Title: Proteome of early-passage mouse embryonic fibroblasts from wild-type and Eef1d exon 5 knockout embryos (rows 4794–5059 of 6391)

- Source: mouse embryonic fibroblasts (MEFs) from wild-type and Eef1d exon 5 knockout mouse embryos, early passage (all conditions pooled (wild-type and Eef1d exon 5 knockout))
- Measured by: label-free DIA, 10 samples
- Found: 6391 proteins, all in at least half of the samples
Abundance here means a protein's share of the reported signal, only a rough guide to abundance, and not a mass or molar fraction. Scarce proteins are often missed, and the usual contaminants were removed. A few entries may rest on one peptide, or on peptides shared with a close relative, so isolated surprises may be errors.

- Ddx52 (Probable ATP-dependent RNA helicase DDX52): 15 ppm
- Eya3 (Protein phosphatase EYA3): 15 ppm
- Fyttd1 (UAP56-interacting factor): 15 ppm
- Rps6ka1 (Ribosomal protein S6 kinase alpha-1): 15 ppm, seen in 9 of 10
- Uaca (Uveal autoantigen with coiled-coil domains and ankyrin repeats): 15 ppm
- Adam19 (Disintegrin and metalloproteinase domain-containing protein 19): 15 ppm
- Trim11 (E3 ubiquitin-protein ligase TRIM11): 15 ppm
- Retreg1 (Reticulophagy regulator 1): 15 ppm, seen in 7 of 10
- Nsd2 (Histone-lysine N-methyltransferase NSD2): 15 ppm
- Pex11b (Peroxisomal membrane protein 11B): 15 ppm
- Yju2 (Splicing factor YJU2): 15 ppm
- Igfbp3 (Insulin-like growth factor-binding protein 3): 15 ppm
- Ptrh1 (Probable peptidyl-tRNA hydrolase): 15 ppm
- Apba3 (Amyloid-beta A4 precursor protein-binding family A member 3): 15 ppm, seen in 9 of 10
- Tspo (Translocator protein): 15 ppm
- Wrap53 (Telomerase Cajal body protein 1): 15 ppm
- Gjb3 (Gap junction beta-3 protein): 15 ppm
- Ndc80 (Kinetochore protein NDC80 homolog): 15 ppm
- Cep85 (Centrosomal protein of 85 kDa): 15 ppm
- Ythdc1 (YTH domain-containing protein 1): 15 ppm
- Cmip (C-Maf-inducing protein): 15 ppm, seen in 9 of 10
- Aspscr1 (Tether containing UBX domain for GLUT4): 15 ppm
- Isoc2a (Isochorismatase domain-containing protein 2A): 15 ppm
- Prkd2 (Serine/threonine-protein kinase D2): 15 ppm
- Irs1 (Insulin receptor substrate 1): 15 ppm
- Trdmt1 (tRNA (cytosine(38)-C(5))-methyltransferase): 15 ppm
- Syk (Tyrosine-protein kinase SYK): 15 ppm
- Smarcal1 (SWI/SNF-related matrix-associated actin-dependent regulator of chromatin subfamily A-like protein 1): 15 ppm
- Fastkd2 (FAST kinase domain-containing protein 2, mitochondrial): 15 ppm
- Atg2a (Autophagy-related protein 2 homolog A): 15 ppm
- Mtmr4 (Phosphatidylinositol-3,5-bisphosphate 3-phosphatase MTMR4): 15 ppm
- Mtfr1l (Mitochondrial fission regulator 1-like): 15 ppm
- Pdk1 ([Pyruvate dehydrogenase (acetyl-transferring)] kinase isozyme 1, mitochondrial): 15 ppm
- Dlg5 (Disks large homolog 5): 15 ppm
- Gas1 (Growth arrest-specific protein 1): 15 ppm
- Prkd3 (Serine/threonine-protein kinase D3): 15 ppm
- Rnaseh1 (Ribonuclease H1): 15 ppm
- Ttc9 (Tetratricopeptide repeat protein 9A): 15 ppm
- Chst7 (Carbohydrate sulfotransferase 7): 15 ppm
- Nr2c2ap (Nuclear receptor 2C2-associated protein): 15 ppm
- Scly (Selenocysteine lyase): 15 ppm
- Ppm1b (Protein phosphatase 1B): 15 ppm
- Ecd (Protein ecdysoneless homolog): 15 ppm
- Hip1r (Huntingtin-interacting protein 1-related protein): 15 ppm
- Grpel2 (GrpE protein homolog 2, mitochondrial): 15 ppm
- Tab2 (TGF-beta-activated kinase 1 and MAP3K7-binding protein 2): 15 ppm
- Nmnat1 (Nicotinamide/nicotinic acid mononucleotide adenylyltransferase 1): 15 ppm
- Psmb8 (Proteasome subunit beta type-8): 15 ppm, seen in 9 of 10
- Rint1 (RAD50-interacting protein 1): 15 ppm
- Commd1 (COMM domain-containing protein 1): 15 ppm
- Cdr2 (Cerebellar degeneration-related protein 2): 15 ppm
- Mrpl50 (Large ribosomal subunit protein mL50): 15 ppm
- Ccnd1 (G1/S-specific cyclin-D1): 15 ppm
- Eda2r (Tumor necrosis factor receptor superfamily member 27): 15 ppm
- Gfer (FAD-linked sulfhydryl oxidase ALR): 15 ppm
- Sbf1 (Myotubularin-related protein 5): 15 ppm
- Gmeb1 (Glucocorticoid modulatory element-binding protein 1): 15 ppm
- Pnisr (Arginine/serine-rich protein PNISR): 15 ppm
- Erbb2 (Receptor tyrosine-protein kinase erbB-2): 15 ppm
- Usp38 (Ubiquitin carboxyl-terminal hydrolase 38): 15 ppm
- Dctn6 (Dynactin subunit 6): 15 ppm
- Lsm1 (U6 snRNA-associated Sm-like protein LSm1): 15 ppm
- Cblb (E3 ubiquitin-protein ligase CBL-B): 15 ppm
- Gmnn (Geminin): 15 ppm
- Gle1 (mRNA export factor GLE1): 15 ppm
- Parp4 (Protein mono-ADP-ribosyltransferase PARP4): 15 ppm
- Scamp1 (Secretory carrier-associated membrane protein 1): 15 ppm
- Stx16 (Syntaxin-16): 15 ppm
- Nfkb1 (Nuclear factor NF-kappa-B p105 subunit): 14 ppm
- Tsen54 (tRNA-splicing endonuclease subunit Sen54): 14 ppm
- Nt5e (5'-nucleotidase): 14 ppm, seen in 8 of 10
- Ppp1r12c (Protein phosphatase 1 regulatory subunit 12C): 14 ppm
- Eloa (Elongin-A): 14 ppm
- Taf1 (Transcription initiation factor TFIID subunit 1): 14 ppm
- Trim59 (Tripartite motif-containing protein 59): 14 ppm
- Marchf6 (E3 ubiquitin-protein ligase MARCHF6): 14 ppm, seen in 7 of 10
- Dpcd (Protein DPCD): 14 ppm
- Igfbp4 (Insulin-like growth factor-binding protein 4): 14 ppm
- Znf346 (Zinc finger protein 346): 14 ppm
- Cdk18 (Cyclin-dependent kinase 18): 14 ppm, seen in 8 of 10
- Plekhm2 (Pleckstrin homology domain-containing family M member 2): 14 ppm, seen in 8 of 10
- Dab2ip (Disabled homolog 2-interacting protein): 14 ppm
- Brap (BRCA1-associated protein): 14 ppm
- Nr2f2 (COUP transcription factor 2): 14 ppm
- B4galt7 (Beta-1,4-galactosyltransferase 7): 14 ppm
- Srebf2 (Sterol regulatory element-binding protein 2): 14 ppm
- Zdhhc6 (Palmitoyltransferase ZDHHC6): 14 ppm, seen in 9 of 10
- Vps39 (Vam6/Vps39-like protein): 14 ppm
- Arhgef10 (Rho guanine nucleotide exchange factor 10): 14 ppm
- Slc4a7 (Sodium bicarbonate cotransporter 3): 14 ppm
- Nf2 (Merlin): 14 ppm
- Chmp6 (Charged multivesicular body protein 6): 14 ppm
- Nop9 (Nucleolar protein 9): 14 ppm
- Mycbp2 (E3 ubiquitin-protein ligase MYCBP2): 14 ppm
- Mtco1 (Cytochrome c oxidase subunit 1): 14 ppm
- Mrpl20 (Large ribosomal subunit protein bL20m): 14 ppm
- Smurf2 (E3 ubiquitin-protein ligase SMURF2): 14 ppm
- R3hcc1 (R3H and coiled-coil domain-containing protein 1): 14 ppm
- Bub1b (Mitotic checkpoint serine/threonine-protein kinase BUB1 beta): 14 ppm
- Zcchc2 (Zinc finger CCHC domain-containing protein 2): 14 ppm
- Zmpste24 (CAAX prenyl protease 1 homolog): 14 ppm
- Mpdz (Multiple PDZ domain protein): 14 ppm
- Dnaaf2 (Protein kintoun): 14 ppm
- Scd1 (Acyl-CoA desaturase 1): 14 ppm
- Fat4 (Protocadherin Fat 4): 14 ppm
- Ccz1 (Vacuolar fusion protein CCZ1 homolog): 14 ppm
- Miga2 (Mitoguardin 2): 14 ppm
- Tigar (Fructose-2,6-bisphosphatase TIGAR): 14 ppm
- Stard5 (StAR-related lipid transfer protein 5): 14 ppm
- Scaf4 (SR-related and CTD-associated factor 4): 14 ppm
- Rap2c (Ras-related protein Rap-2c): 14 ppm, seen in 9 of 10
- Jam3 (Junctional adhesion molecule C): 14 ppm
- Smad4 (Mothers against decapentaplegic homolog 4): 14 ppm
- Igfbp6 (Insulin-like growth factor-binding protein 6): 14 ppm
- Rttn (Rotatin): 14 ppm
- Tceal8 (Transcription elongation factor A protein-like 8): 14 ppm
- Ankh (Mineralization regulator ANKH): 14 ppm
- Ep400 (E1A-binding protein p400): 14 ppm
- Zfyve1 (Zinc finger FYVE domain-containing protein 1): 14 ppm
- Hs6st2 (Heparan-sulfate 6-O-sulfotransferase 2): 14 ppm
- Bicc1 (Protein bicaudal C homolog 1): 14 ppm
- Stim2 (Stromal interaction molecule 2): 14 ppm
- Hltf (Helicase-like transcription factor): 14 ppm
- Ddx28 (Probable ATP-dependent RNA helicase DDX28): 14 ppm
- Rdh14 (Retinol dehydrogenase 14): 14 ppm, seen in 7 of 10
- Mea1 (Male-enhanced antigen 1): 14 ppm
- Wdr54 (WD repeat-containing protein 54): 14 ppm
- Ttc33 (Tetratricopeptide repeat protein 33): 14 ppm
- Rad51 (DNA repair protein RAD51 homolog 1): 14 ppm
- Nat2 (Arylamine N-acetyltransferase 2): 14 ppm
- Ahdc1 (Transcription factor Gibbin): 14 ppm
- Sppl2b (Signal peptide peptidase-like 2B): 14 ppm
- Bckdk (Branched-chain alpha-ketoacid dehydrogenase kinase): 14 ppm
- Cnot11 (CCR4-NOT transcription complex subunit 11): 14 ppm
- Mex3b (RNA-binding protein MEX3B): 14 ppm, seen in 6 of 10
- Ppif (Peptidyl-prolyl cis-trans isomerase F, mitochondrial): 14 ppm
- Olfml3 (Olfactomedin-like protein 3): 14 ppm
- Unc119 (Protein unc-119 homolog A): 14 ppm
- Lims2 (LIM and senescent cell antigen-like-containing domain protein 2): 14 ppm, seen in 9 of 10
- Ift74 (Intraflagellar transport protein 74 homolog): 14 ppm
- Acot8 (Acyl-coenzyme A thioesterase 8): 14 ppm
- Dhdds (Dehydrodolichyl diphosphate synthase complex subunit Dhdds): 14 ppm, seen in 9 of 10
- Commd4 (COMM domain-containing protein 4): 14 ppm
- Tsen15 (tRNA-splicing endonuclease subunit Sen15): 14 ppm
- Rraga (Ras-related GTP-binding protein A): 14 ppm
- Osbpl8 (Oxysterol-binding protein-related protein 8): 14 ppm
- Gins1 (DNA replication complex GINS protein PSF1): 14 ppm
- Slc38a7 (Sodium-coupled neutral amino acid transporter 7): 14 ppm, seen in 7 of 10
- Neo1 (Neogenin): 14 ppm
- Slc38a1 (Sodium-coupled neutral amino acid symporter 1): 14 ppm, seen in 9 of 10
- Ubxn6 (UBX domain-containing protein 6): 14 ppm
- Mcts2 (Malignant T-cell-amplified sequence 2): 14 ppm
- Rnf31 (E3 ubiquitin-protein ligase RNF31): 14 ppm
- Sh3bgrl2 (SH3 domain-binding glutamic acid-rich-like protein 2): 14 ppm
- Tmem147 (BOS complex subunit TMEM147): 14 ppm
- Crocc (Rootletin): 14 ppm, seen in 7 of 10
- Ncapd3 (Condensin-2 complex subunit D3): 14 ppm
- Rlim (E3 ubiquitin-protein ligase RLIM): 14 ppm
- Dact3 (Dapper homolog 3): 14 ppm
- Ttk (Dual specificity protein kinase TTK): 14 ppm
- Stn1 (CST complex subunit STN1): 14 ppm
- Bag1 (BAG family molecular chaperone regulator 1): 14 ppm
- Atp6v0a2 (V-type proton ATPase 116 kDa subunit a 2): 14 ppm
- Trappc6b (Trafficking protein particle complex subunit 6B): 14 ppm
- Anks1a (Ankyrin repeat and SAM domain-containing protein 1A): 14 ppm
- Cdk14 (Cyclin-dependent kinase 14): 14 ppm
- Mios (GATOR2 complex protein MIOS): 14 ppm
- Inip (SOSS complex subunit C): 14 ppm, seen in 8 of 10
- Pam (Peptidyl-glycine alpha-amidating monooxygenase): 14 ppm
- Polr1f (DNA-directed RNA polymerase I subunit RPA43): 13 ppm
- Blvrb (Flavin reductase (NADPH)): 13 ppm
- Map3k3 (Mitogen-activated protein kinase kinase kinase 3): 13 ppm
- Atp7a (Copper-transporting ATPase 1): 13 ppm
- Steap1 (STEAP1 protein): 13 ppm
- Mrpl37 (Large ribosomal subunit protein mL37): 13 ppm
- Tada3 (Transcriptional adapter 3): 13 ppm
- Gtf3c2 (General transcription factor 3C polypeptide 2): 13 ppm
- Pdzd8 (PDZ domain-containing protein 8): 13 ppm
- Nek6 (Serine/threonine-protein kinase Nek6): 13 ppm
- Eva1b (Protein eva-1 homolog B): 13 ppm
- Arhgap18 (Rho GTPase-activating protein 18): 13 ppm
- Fam171a2 (Protein FAM171A2): 13 ppm
- Ints14 (Integrator complex subunit 14): 13 ppm
- Pip5k1c (Phosphatidylinositol 4-phosphate 5-kinase type-1 gamma): 13 ppm
- Ctu2 (Cytoplasmic tRNA 2-thiolation protein 2): 13 ppm
- Slc6a8 (Sodium- and chloride-dependent creatine transporter 1): 13 ppm, seen in 9 of 10
- Mrps25 (Small ribosomal subunit protein mS25): 13 ppm
- Mvb12a (Multivesicular body subunit 12A): 13 ppm
- Polr1h (DNA-directed RNA polymerase I subunit RPA12): 13 ppm, seen in 8 of 10
- Alkbh7 (Alpha-ketoglutarate-dependent dioxygenase alkB homolog 7, mitochondrial): 13 ppm
- Trmt11 (tRNA (guanine(10)-N(2))-methyltransferase TRMT11): 13 ppm
- Islr (Immunoglobulin superfamily containing leucine-rich repeat protein): 13 ppm, seen in 9 of 10
- Wdr41 (WD repeat-containing protein 41): 13 ppm
- Ppox (Protoporphyrinogen oxidase): 13 ppm
- Wdr81 (WD repeat-containing protein 81): 13 ppm
- Slc23a2 (Solute carrier family 23 member 2): 13 ppm
- Rere (Arginine-glutamic acid dipeptide repeats protein): 13 ppm, seen in 9 of 10
- Sin3b (Paired amphipathic helix protein Sin3b): 13 ppm
- Oaf (Out at first protein homolog): 13 ppm
- Papolg (Poly(A) polymerase gamma): 13 ppm
- Pisd (Phosphatidylserine decarboxylase proenzyme, mitochondrial): 13 ppm
- Pcbp3 (Poly(rC)-binding protein 3): 13 ppm
- Pon2 (Serum paraoxonase/arylesterase 2): 13 ppm
- Fmn1 (Formin-1): 13 ppm
- Rfk (Riboflavin kinase): 13 ppm
- Znf428 (Zinc finger protein 428): 13 ppm
- Nudt16 (U8 snoRNA-decapping enzyme): 13 ppm
- Ercc2 (General transcription and DNA repair factor IIH helicase subunit XPD): 13 ppm
- Aldh5a1 (Succinate-semialdehyde dehydrogenase, mitochondrial): 13 ppm
- Wdr62 (WD repeat-containing protein 62): 13 ppm
- Otud5 (OTU domain-containing protein 5): 13 ppm
- Acsf3 (Malonate--CoA ligase ACSF3, mitochondrial): 13 ppm
- Rac1 (Ras-related C3 botulinum toxin substrate 1): 13 ppm
- Chid1 (Chitinase domain-containing protein 1): 13 ppm
- Msl1 (Male-specific lethal 1 homolog): 13 ppm
- Gpcpd1 (Glycerophosphocholine phosphodiesterase GPCPD1): 13 ppm
- Tbl1xr1 (F-box-like/WD repeat-containing protein TBL1XR1): 13 ppm, seen in 5 of 10
- Siae (Sialate O-acetylesterase): 13 ppm
- Smpdl3b (Acid sphingomyelinase-like phosphodiesterase 3b): 13 ppm
- Cdc20 (Cell division cycle protein 20 homolog): 13 ppm
- Adam17 (Disintegrin and metalloproteinase domain-containing protein 17): 13 ppm
- Homer1 (Homer protein homolog 1): 13 ppm
- Serhl (Serine hydrolase-like protein): 13 ppm
- Timeless (Protein timeless homolog): 13 ppm
- Ttf1 (Transcription termination factor 1): 13 ppm
- Abcc4 (ATP-binding cassette sub-family C member 4): 13 ppm
- Hmg20b (SWI/SNF-related matrix-associated actin-dependent regulator of chromatin subfamily E member 1-related): 13 ppm
- Arl6 (ADP-ribosylation factor-like protein 6): 13 ppm
- Abcb6 (ATP-binding cassette sub-family B member 6): 13 ppm
- Rhbdf1 (Inactive rhomboid protein 1): 13 ppm
- Trex1 (Three-prime repair exonuclease 1): 13 ppm
- Itprid2 (Protein ITPRID2): 13 ppm
- Ctc1 (CST complex subunit CTC1): 13 ppm
- Mau2 (MAU2 chromatid cohesion factor homolog): 13 ppm
- Gps2 (G protein pathway suppressor 2): 13 ppm
- Jcad (Junctional cadherin 5-associated protein): 13 ppm
- Uvrag (UV radiation resistance-associated protein): 13 ppm
- Mrm1 (rRNA methyltransferase 1, mitochondrial): 13 ppm
- Hsd17b8 ((3R)-3-hydroxyacyl-CoA dehydrogenase): 13 ppm
- Senp6 (Sentrin-specific protease 6): 13 ppm
- Ambra1 (Activating molecule in BECN1-regulated autophagy protein 1): 13 ppm
- Cby1 (Protein chibby homolog 1): 13 ppm
- Zfand3 (AN1-type zinc finger protein 3): 13 ppm
- Ptpre (Receptor-type tyrosine-protein phosphatase epsilon): 13 ppm
- Tbx15 (T-box transcription factor TBX15): 13 ppm
- Polb (DNA polymerase beta): 13 ppm
- Cers2 (Ceramide synthase 2): 13 ppm
- Gxylt1 (Glucoside xylosyltransferase 1): 13 ppm
- Glce (D-glucuronyl C5-epimerase): 13 ppm
- Dcaf7 (DDB1- and CUL4-associated factor 7): 13 ppm
- Pex16 (Peroxisomal membrane protein PEX16): 13 ppm
- Slc39a10 (Zinc transporter ZIP10): 13 ppm
- Igsf3 (Immunoglobulin superfamily member 3): 13 ppm
- Gstz1 (Maleylacetoacetate isomerase): 13 ppm
- Apex2 (DNA-(apurinic or apyrimidinic site) endonuclease 2): 13 ppm, seen in 8 of 10
- Wdfy3 (WD repeat and FYVE domain-containing protein 3): 13 ppm
- Dmxl1 (DmX-like protein 1): 13 ppm
- Smg5 (Nonsense-mediated mRNA decay factor SMG5): 13 ppm
- Myl6b (Myosin light chain 6B): 13 ppm
- Tm7sf3 (Transmembrane 7 superfamily member 3): 12 ppm, seen in 8 of 10
- Spen (Msx2-interacting protein): 12 ppm
- Cds2 (Phosphatidate cytidylyltransferase 2): 12 ppm
- Cars2 (Probable cysteine--tRNA ligase, mitochondrial): 12 ppm
- Polr2d (DNA-directed RNA polymerase II subunit RPB4): 12 ppm
- Klhl11 (Kelch-like protein 11): 12 ppm
- Amotl2 (Angiomotin-like protein 2): 12 ppm